## Schizosaccharomyces pombe apl3, AP-2 complex subunit alpha

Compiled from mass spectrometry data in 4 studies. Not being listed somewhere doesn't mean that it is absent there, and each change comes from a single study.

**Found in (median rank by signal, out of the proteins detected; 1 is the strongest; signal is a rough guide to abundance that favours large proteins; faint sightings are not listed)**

cultured cells: #1400 of 3000 (2 studies, 1400 to 1500)

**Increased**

phosphate-free medium for 24 h vs before starvation — Schizosaccharomyces pombe whole-cell lysates — 1.4×
phosphate starvation for 12 h vs phosphate-replete medium — culture medium of Schizosaccharomyces pombe cells grown in defined synthetic medium for 12 h — 2.8× (n=3)